== SPBC30D10.14 – Uncharacterized AIM2 family protein C30D10.14 in Schizosaccharomyces pombe ==

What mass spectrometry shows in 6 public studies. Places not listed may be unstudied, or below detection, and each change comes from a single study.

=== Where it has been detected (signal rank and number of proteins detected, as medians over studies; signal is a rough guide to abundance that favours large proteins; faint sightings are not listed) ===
* cultured cells  no. 680 of 1800 (4 studies, 530 to 1000)

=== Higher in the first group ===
* phosphate-free medium for 4 h vs before starvation, in Schizosaccharomyces pombe whole-cell lysates: 2.3x
* phosphate-free medium for 8 h vs before starvation, in Schizosaccharomyces pombe whole-cell lysates: 3.7x
* phosphate-free medium for 12 h vs before starvation, in Schizosaccharomyces pombe whole-cell lysates: 4x
* phosphate-free medium for 24 h vs before starvation, in Schizosaccharomyces pombe whole-cell lysates: 4.3x
* phosphate starvation for 12 h vs phosphate-replete medium, in culture medium of Schizosaccharomyces pombe cells grown in defined synthetic medium for 12 h: 14x (n=3)